## PF3D7_1146000 Ribosome assembly protein 4, putative in Plasmodium falciparum [Q8IHQ8]

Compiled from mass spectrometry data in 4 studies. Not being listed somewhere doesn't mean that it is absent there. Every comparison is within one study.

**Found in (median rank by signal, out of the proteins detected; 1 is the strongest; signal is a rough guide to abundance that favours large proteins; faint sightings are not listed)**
* cultured cells	no. 1100 of 3800 (2 studies, 970 to 1300)
* asexual blood stage (Plasmodium falciparum with Homo sapiens)	no. 1500 of 5900 (1 study)
* gametocytes	no. 1600 of 4300 (1 study)
* stage V gametocytes	no. 1600 of 2300 (1 study)